## Cer 18:0;O3/22:0

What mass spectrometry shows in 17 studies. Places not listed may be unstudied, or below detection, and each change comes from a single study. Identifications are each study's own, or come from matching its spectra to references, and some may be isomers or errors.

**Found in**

liver (Mus musculus)  4 studies
skeletal muscle (Danio rerio)  1 study
subcutaneous adipose tissue (Homo sapiens)  1 study
visceral adipose tissue (Homo sapiens)  1 study
bone (Homo sapiens)  1 study
A375 cells (Homo sapiens)  1 study
aortic valve (Homo sapiens)  1 study
MIA PaCa-2 cells (Homo sapiens)  1 study
dorsolateral prefrontal cortex (Homo sapiens)  1 study
adrenal gland (Mus musculus)  1 study
ear skin (Mus musculus)  1 study
feces (Mus musculus)  1 study
kidney (Mus musculus)  1 study
small intestine (Mus musculus)  1 study
epididymal adipose tissue (Mus musculus)  1 study
cerebral cortex (Mus musculus)  1 study
skeletal muscle (Mus musculus)  1 study
blood plasma (Mus musculus)  1 study
heart (Mus musculus)  1 study
liver tumor (Mus musculus)  1 study
bone marrow-derived macrophages (Mus musculus)  1 study

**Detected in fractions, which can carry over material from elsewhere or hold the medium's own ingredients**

heart, mitochondria (Mus musculus)  1 study

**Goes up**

adipose tissue of wild-caught male Mozambique tilapia from Loskop Dam | pansteatitis vs healthy, in males | 110× (n=9)
tricuspid aortic valve tissue from female patients with fibro-calcific aortic valve disease | fibrotic vs mildly diseased section | 4× (n=6)
tricuspid aortic valve tissue from female patients with fibro-calcific aortic valve disease | calcific vs mildly diseased section | 3.9× (n=6)
tricuspid aortic valve tissue from male patients with fibro-calcific aortic valve disease | calcific vs mildly diseased section | 1.8× (n=8)
plasma of female mice with experimental autoimmune encephalomyelitis | lauric acid-rich diet vs normal chow, both with vehicle | 1.7× (n=9)
anterior midshaft tibial cortical bone of human female body donors | skeletonised bone after 219-872 days outdoors vs fresh bone before placement | 3× (n=4)

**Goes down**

bone marrow-derived macrophages from mice | LPS plus IFNγ vs untreated | 2.3× (n=4)
liver of male C57BL/6J mice | aged (112 weeks) vs young (8 weeks) | 1.6× (n=5)